== Proteome of the ancestral Pseudomonas syringae pv. tomato DC3000 strain grown in KB medium [1-345 of 3105] ==

Cells of the plant pathogen Pseudomonas syringae pv. tomato DC3000 were grown in King's B (KB) medium to late exponential phase and lysed whole for label-free proteomics. This is the ancestral stock that later served as the starting point for long-term serial passaging in the laboratory.

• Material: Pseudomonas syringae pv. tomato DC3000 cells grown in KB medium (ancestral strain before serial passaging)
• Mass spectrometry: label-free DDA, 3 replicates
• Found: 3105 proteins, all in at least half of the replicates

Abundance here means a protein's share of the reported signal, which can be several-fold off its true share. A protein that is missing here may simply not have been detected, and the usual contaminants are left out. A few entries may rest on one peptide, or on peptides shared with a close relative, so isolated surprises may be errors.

id	name	abundance (%)
tuf	Elongation factor Tu	2.2
PSPTO_2299		2
groEL	Chaperonin GroEL	1.9
ndk	Nucleoside diphosphate kinase	1.5
PSPTO_3971		1.4
rpsL	Small ribosomal subunit protein uS12	1.4
glyA2	Serine hydroxymethyltransferase 2	1.2
rpsD	Small ribosomal subunit protein uS4	1.1
PSPTO_1274	Cold shock domain family protein	1.1
rpsU	Small ribosomal subunit protein bS21	1
leuD	3-isopropylmalate dehydratase small subunit	1
PSPTO_3108		0.99
acpP	Acyl carrier protein	0.96
rplA	Large ribosomal subunit protein uL1	0.94
PSPTO_2376	Cold shock domain family protein	0.87
rpsI	Small ribosomal subunit protein uS9	0.86
atpA	ATP synthase subunit alpha	0.78
PSPTO_3983	Dps family protein	0.73
rplR	Large ribosomal subunit protein uL18	0.73
PSPTO_4315	Transcriptional regulator, putative	0.73
rplN	Large ribosomal subunit protein uL14	0.7
PSPTO_4860		0.69
ppa1	Inorganic pyrophosphatase 1	0.68
leuC	3-isopropylmalate dehydratase large subunit	0.6
rpsJ	Small ribosomal subunit protein uS10	0.6
rplO	Large ribosomal subunit protein uL15	0.58
PSPTO_4363		0.58
efp	Elongation factor P	0.58
sucC	Succinate--CoA ligase [ADP-forming] subunit beta	0.57
rpsG	Small ribosomal subunit protein uS7	0.56
rplJ	Large ribosomal subunit protein uL10	0.56
rpmG	Large ribosomal subunit protein bL33	0.55
rpsK	Small ribosomal subunit protein uS11	0.55
dnaK	Chaperone protein DnaK	0.53
rpsS	Small ribosomal subunit protein uS19	0.52
rplE	Large ribosomal subunit protein uL5	0.51
rpsH	Small ribosomal subunit protein uS8	0.51
PSPTO_3356	Isocitrate dehydrogenase [NADP]	0.5
rplC	Large ribosomal subunit protein uL3	0.5
fusA	Elongation factor G	0.47
PSPTO_2200		0.47
rplD	Large ribosomal subunit protein uL4	0.46
rpmA	Large ribosomal subunit protein bL27	0.46
tig	Trigger factor	0.45
PSPTO_3723		0.45
gcvH2	Glycine cleavage system H protein 2	0.43
leuB	3-isopropylmalate dehydrogenase	0.42
PSPTO_3103	Transcriptional regulator, putative	0.41
rplM	Large ribosomal subunit protein uL13	0.41
PSPTO_0092	Aldehyde dehydrogenase family protein	0.41
rpsM	Small ribosomal subunit protein uS13	0.4
PSPTO_0220	Transcriptional regulator SutA RNAP-binding domain-containing protein	0.39
PSPTO_2170	Heat shock protein, Hsp20 family	0.38
rpsO	Small ribosomal subunit protein uS15	0.38
PSPTO_3553		0.38
atpD	ATP synthase subunit beta	0.37
atpH	ATP synthase subunit delta	0.37
rplI	Large ribosomal subunit protein bL9	0.37
PSPTO_2203		0.35
PSPTO_4366	Iron-regulated protein A, putative	0.35
PSPTO_0072	Endoribonuclease L-PSP, putative	0.35
PSPTO_0614		0.35
atpC	ATP synthase epsilon chain	0.35
PSPTO_3602	Rhs family protein	0.34
groES	Co-chaperonin GroES	0.34
rplB	Large ribosomal subunit protein uL2	0.33
tsf	Elongation factor Ts	0.33
rplP	Large ribosomal subunit protein uL16	0.33
rpmB	Large ribosomal subunit protein bL28	0.32
rplS	Large ribosomal subunit protein bL19	0.32
PSPTO_5307	Putrescine ABC transporter, periplasmic putrescine-binding protein	0.31
ssb	Single-stranded DNA-binding protein	0.31
rpmC	Large ribosomal subunit protein uL29	0.31
PSPTO_5071	UPF0312 protein PSPTO_5071	0.3
htpG	Chaperone protein HtpG	0.29
PSPTO_0944		0.29
PSPTO_1340	carbonic anhydrase	0.29
PSPTO_1949		0.28
rplW	Large ribosomal subunit protein uL23	0.28
clpX	ATP-dependent Clp protease ATP-binding subunit ClpX	0.28
glpK	Glycerol kinase	0.28
rpsF	Small ribosomal subunit protein bS6	0.28
PSPTO_0945		0.27
PSPTO_3832		0.27
PSPTO_5435		0.26
PSPTO_0117	Methyl-accepting chemotaxis protein	0.26
PSPTO_4484	BON domain-containing protein	0.26
PSPTO_2687	DUF1993 domain-containing protein	0.26
PSPTO_2176		0.26
leuA	2-isopropylmalate synthase	0.25
PSPTO_1301		0.25
rplV	Large ribosomal subunit protein uL22	0.25
infC	Translation initiation factor IF-3	0.25
PSPTO_2752		0.25
rpsB	Small ribosomal subunit protein uS2	0.25
rplF	Large ribosomal subunit protein uL6	0.24
PSPTO_1287		0.23
capB	Cold shock protein CapB	0.23
rpoA	DNA-directed RNA polymerase subunit alpha	0.23
PSPTO_1266	DNA-binding protein HU family	0.23
adk	Adenylate kinase	0.23
PSPTO_2272		0.22
PSPTO_1332		0.22
clpB	Chaperone protein ClpB	0.21
rplK	Large ribosomal subunit protein uL11	0.21
rpmF	Large ribosomal subunit protein bL32	0.21
rpmH	Large ribosomal subunit protein bL34	0.21
PSPTO_2201		0.21
opgG	Glucans biosynthesis protein G	0.2
PSPTO_5243		0.2
grpE	Protein GrpE	0.2
rplQ	Large ribosomal subunit protein bL17	0.2
PSPTO_4403		0.2
rpsN	Small ribosomal subunit protein uS14	0.2
rpoB	DNA-directed RNA polymerase subunit beta	0.19
PSPTO_0152		0.19
rpsP	Small ribosomal subunit protein bS16	0.19
PSPTO_4337		0.19
rpsT	Small ribosomal subunit protein bS20	0.19
PSPTO_5294		0.19
rpoC	DNA-directed RNA polymerase subunit beta'	0.19
PSPTO_0300		0.18
katG	Catalase-peroxidase	0.18
secB	Protein-export protein SecB	0.18
frr	Ribosome-recycling factor	0.18
PSPTO_3744		0.18
PSPTO_3113		0.18
atpF	ATP synthase subunit b	0.18
PSPTO_5180	Cystine ABC transporter, periplasmic cystine binding protein	0.17
PSPTO_1750		0.17
rpsQ	Small ribosomal subunit protein uS17	0.17
PSPTO_B0010	Major facilitator family transporter	0.17
dsbA	Thiol:disulfide interchange protein DsbA	0.17
PSPTO_0537		0.17
PSPTO_5005		0.17
PSPTO_1449		0.17
rpmI	Large ribosomal subunit protein bL35	0.17
PSPTO_5134	NADP-dependent malic enzyme	0.17
PSPTO_3860		0.16
PSPTO_1255	Amino acid ABC transporter, periplasmic amino acid-binding protein	0.16
PSPTO_4339	Fumarate hydratase class I	0.16
rpmE	Large ribosomal subunit protein bL31	0.16
PSPTO_0217		0.15
PSPTO_3841		0.15
rplY	Large ribosomal subunit protein bL25	0.15
PSPTO_5006		0.15
PSPTO_1596	UPF0337 protein PSPTO_1596	0.15
PSPTO_5433	Type VI secretion system contractile sheath small subunit	0.15
PSPTO_0975	Pentapeptide repeat domain protein	0.15
PSPTO_1826	Arginine/ornithine ABC transporter, periplasmic arginine/ornithine-binding protein	0.15
PSPTO_4861		0.15
PSPTO_2198		0.15
PSPTO_1326		0.15
PSPTO_3323	2,5-dioxovalerate dehydrogenase	0.14
PSPTO_2194		0.14
PSPTO_4136	Amino acid ABC transporter, periplasmic amino acid-binding protein	0.14
PSPTO_3752		0.14
gatC	Aspartyl/glutamyl-tRNA(Asn/Gln) amidotransferase subunit C	0.14
ihfA	Integration host factor subunit alpha	0.14
rpmD	Large ribosomal subunit protein uL30	0.14
pgk	Phosphoglycerate kinase	0.14
eno1	Enolase 1	0.14
PSPTO_4431	Z-ring associated protein G	0.13
PSPTO_3369		0.13
PSPTO_5242		0.13
PSPTO_5318	Outer membrane porin, OprD family	0.13
infA	Translation initiation factor IF-1	0.13
PSPTO_3757	Uncharacterized protein	0.13
PSPTO_4090		0.13
PSPTO_1506	OmpA family protein	0.13
PSPTO_2851	SCO1/SenC family protein	0.13
PSPTO_2199		0.12
PSPTO_2294	Putative 4-hydroxy-4-methyl-2-oxoglutarate aldolase	0.12
PSPTO_4602		0.12
trpC	Indole-3-glycerol phosphate synthase	0.12
PSPTO_1775		0.12
pnp	Polyribonucleotide nucleotidyltransferase	0.12
recA	Protein RecA	0.12
PSPTO_3721		0.12
hslU	ATP-dependent protease ATPase subunit HslU	0.12
PSPTO_2310		0.12
PSPTO_5175	DUF3455 domain-containing protein	0.12
tal	Transaldolase	0.11
PSPTO_3890	Peptidyl-prolyl cis-trans isomerase	0.11
PSPTOA0008		0.11
PSPTO_4161	Glutaredoxin	0.11
rpsE	Small ribosomal subunit protein uS5	0.11
rpsC	Small ribosomal subunit protein uS3	0.11
PSPTO_5317	Antioxidant, AhpC/Tsa family	0.11
PSPTO_2769	Lipoprotein, putative	0.11
PSPTO_4285		0.11
dapB	4-hydroxy-tetrahydrodipicolinate reductase	0.11
PSPTO_1543	Outer membrane protein OmpH, putative	0.11
PSPTO_1138	Lipoprotein, putative	0.11
argB	Acetylglutamate kinase	0.11
PSPTO_0390		0.1
lpxC	UDP-3-O-acyl-N-acetylglucosamine deacetylase	0.1
PSPTO_1732	DUF2059 domain-containing protein	0.1
PSPTO_2197		0.1
cbpA	Curved DNA-binding protein	0.1
PSPTO_4939		0.1
surA	Chaperone SurA	0.1
PSPTO_5216	Lipoprotein, NLPA family	0.098
PSPTO_4108	High-affinity branched-chain amino acid ABC transporter, periplasmic amino acid-binding protein	0.098
PSPTO_4499	CRM domain-containing protein	0.098
PSPTO_3790	DUF1315 family protein	0.097
greA	Transcription elongation factor GreA	0.097
PSPTO_3952	Lipoprotein, putative	0.097
PSPTO_4529	Uncharacterized protein	0.095
PSPTO_2725	SCP-2 sterol transfer family protein	0.095
PSPTO_3122		0.095
PSPTO_0136	Alginate regulatory protein AlgR3	0.094
PSPTO_3786	PspA/IM30 family protein	0.094
PSPTO_1215	D-isomer specific 2-hydroxyacid dehydrogenase family protein	0.093
PSPTO_2288		0.093
PSPTO_4491		0.093
pyrR	Bifunctional protein PyrR	0.092
PSPTO_4221	Probable periplasmic serine endoprotease DegP-like	0.092
rplL	Large ribosomal subunit protein bL12	0.091
nuoB	NADH-quinone oxidoreductase subunit B	0.091
hisA	1-(5-phosphoribosyl)-5-[(5-phosphoribosylamino)methylideneamino] imidazole-4-carboxamide isomerase	0.09
pckA	Phosphoenolpyruvate carboxykinase (ATP)	0.089
PSPTO_1781	Glutathione peroxidase	0.089
PSPTO_2113	DUF4404 family protein	0.089
PSPTO_1698	DUF3108 domain-containing protein	0.087
PSPTO_B0032	MobC protein	0.086
PSPTO_3520	Universal stress protein	0.086
PSPTO_4393	Nucleotide-binding protein PSPTO_4393	0.085
PSPTO_2210		0.085
PSPTO_1415		0.084
rpsR	Small ribosomal subunit protein bS18	0.084
PSPTO_1970		0.083
PSPTO_2185		0.083
PSPTO_2609	Copper chaperone PCu(A)C	0.083
PSPTO_0359		0.082
clpP	ATP-dependent Clp protease proteolytic subunit	0.082
PSPTO_1925	Negative regulator of flagellin synthesis	0.08
PSPTO_5432	Type VI secretion system contractile sheath large subunit	0.077
PSPTO_1275		0.076
PSPTO_3233	Peptidase, M20/M25/M40 family	0.076
PSPTO_1491	Tellurite resistance TerB family protein	0.075
PSPTO_3368		0.075
pxpA3	5-oxoprolinase subunit A 3	0.074
valS	Valine--tRNA ligase	0.074
purA	Adenylosuccinate synthetase	0.073
PSPTO_4472		0.073
minE	Cell division topological specificity factor	0.072
PSPTO_1558		0.072
PSPTO_4100	MaoC-like domain protein	0.071
PSPTO_4497		0.071
PSPTO_2116	PilZ domain-containing protein	0.071
cmk	Cytidylate kinase	0.07
PSPTO_1518	DUF4197 domain-containing protein	0.07
gpmI	2,3-bisphosphoglycerate-independent phosphoglycerate mutase	0.069
ahcY	Adenosylhomocysteinase	0.069
carA	Carbamoyl phosphate synthase small chain	0.069
PSPTO_1661		0.069
PSPTO_0691		0.068
PSPTO_1302		0.068
PSPTO_1981		0.068
PSPTO_B0071	Surface exclusion protein, putative	0.068
PSPTO_4795		0.067
rplT	Large ribosomal subunit protein bL20	0.066
PSPTO_0102	Endoribonuclease L-PSP family protein	0.066
carB	Carbamoyl phosphate synthase large chain	0.066
PSPTO_5253		0.066
PSPTO_4560	Outer membrane porin, OprD family	0.065
fbp	Fructose-1,6-bisphosphatase class 1	0.064
PSPTO_3818	LysM domain-containing protein	0.064
PSPTO_0420	Rhodanese-like domain protein	0.064
PSPTO_3917	DUF2892 domain-containing protein	0.064
PSPTO_5637	Topoisomerase II	0.064
PSPTO_4303	Efflux transporter, RND family, MFP subunit	0.064
PSPTO_4581	Peptidyl-prolyl cis-trans isomerase	0.063
PSPTO_0134		0.063
PSPTO_3625	Sulfate ABC transporter, periplasmic sulfate-binding protein	0.063
nuoG	NADH-quinone oxidoreductase subunit G	0.062
ilvC	Ketol-acid reductoisomerase (NADP(+))	0.062
PSPTO_4171	Amino acid ABC transporter, periplasmic amino acid-binding protein	0.062
PSPTO_3724		0.062
algC	Phosphomannomutase/phosphoglucomutase	0.061
thrS	Threonine--tRNA ligase	0.061
PSPTO_1745		0.06
PSPTO_5292	Fumarylacetoacetate hydrolase family protein	0.06
PSPTO_1802	Putative NAD(P)H nitroreductase	0.06
hisD	Histidinol dehydrogenase	0.06
PSPTO_3955	thioredoxin-dependent peroxiredoxin	0.059
PSPTO_4558	Dipeptide ABC transporter, periplasmic dipeptide-binding protein, putative	0.059
PSPTO_2254	Methyl-accepting chemotaxis protein	0.059
PSPTO_2127	Universal stress protein family	0.059
PSPTO_0826		0.059
serS	Serine--tRNA ligase	0.059
PSPTO_5500	Sodium/alanine transporter	0.059
PSPTO_1179	HopJ1 protein	0.059
accA	Acetyl-coenzyme A carboxylase carboxyl transferase subunit alpha	0.059
PSPTO_0328		0.058
PSPTOA0027		0.058
fadA	3-ketoacyl-CoA thiolase	0.058
accD	Acetyl-coenzyme A carboxylase carboxyl transferase subunit beta	0.058
PSPTO_3975		0.057
PSPTO_4919	High affinity branched-chain amino acid ABC transporter, periplasmic amino acid-binding protein	0.056
rpoZ	DNA-directed RNA polymerase subunit omega	0.056
PSPTO_2287		0.056
purL	Phosphoribosylformylglycinamidine synthase	0.056
PSPTO_4827		0.055
PSPTO_2739	Isovaleryl-CoA dehydrogenase, mitochondrial	0.055
PSPTO_2850	Copper chaperone PCu(A)C	0.054
PSPTO_1643	YecA family protein	0.053
PSPTO_1747		0.053
PSPTO_0854	Uncharacterized protein	0.053
PSPTO_4508		0.053
PSPTO_0215		0.053
dnaJ	Chaperone protein DnaJ	0.053
PSPTO_3953		0.053
PSPTO_2732		0.053
rdgC	Recombination-associated protein RdgC	0.053
PSPTO_3237	Methyl-accepting chemotaxis protein	0.052
PSPTO_4419	Lipoprotein, putative	0.052
PSPTO_0940		0.052
nfuA	Fe/S biogenesis protein NfuA	0.052
pyrC	Dihydroorotase	0.052
rbfA	Ribosome-binding factor A	0.052
PSPTO_5147	Polyhydroxyalkanoate granule-associated protein PhaF	0.052
pyrG	CTP synthase	0.052
PSPTO_4444	Toluene tolerance protein, putative	0.052
PSPTO_2367		0.051
PSPTO_5397		0.051
PSPTO_4839	DUF2333 family protein	0.051
fadB	Fatty acid oxidation complex subunit alpha	0.051
PSPTO_2196	Succinate dehydrogenase hydrophobic membrane anchor subunit	0.051
PSPTO_2163		0.05
PSPTO_2102		0.05
PSPTO_4224		0.05
PSPTO_0301		0.05
PSPTO_5425	ClpB protein, putative	0.05
PSPTO_5251		0.05
PSPTO_2315	DUF469 domain-containing protein	0.05
infB	Translation initiation factor IF-2	0.05
hutU	Urocanate hydratase	0.05
PSPTO_2743	Transcriptional regulator, MerR family	0.05
gmk	Guanylate kinase	0.049
PSPTO_4555	DUF541 domain-containing protein	0.049
PSPTO_3810		0.049
PSPTO_1687		0.049
PSPTO_3145	Uncharacterized protein	0.049

Translation elongation factors Tu, P and G, ribosomal proteins and the chaperones GroEL, DnaK and trigger factor lead the list, as expected for growing bacterial cells. Leucine biosynthesis enzymes (LeuB, LeuC, LeuD) and two cold shock domain proteins are also among the most abundant.